== RHTO_05220 (Glutathione S-transferase), Rhodotorula toruloides [M7XGN6] ==

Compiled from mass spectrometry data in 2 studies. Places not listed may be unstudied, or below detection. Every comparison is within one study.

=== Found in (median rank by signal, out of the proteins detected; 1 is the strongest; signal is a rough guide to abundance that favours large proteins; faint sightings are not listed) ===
cultured cells [no. 1300 of 2800 (1 study)]

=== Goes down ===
120 h stationary phase vs 48 h exponential phase, in Rhodotorula toruloides cells grown on xylose in batch bioreactors: 2.5-fold (n=3)
168 h late stationary phase vs 48 h exponential phase, in Rhodotorula toruloides cells grown on xylose in batch bioreactors: quantified only in Reference 48 h (n=3)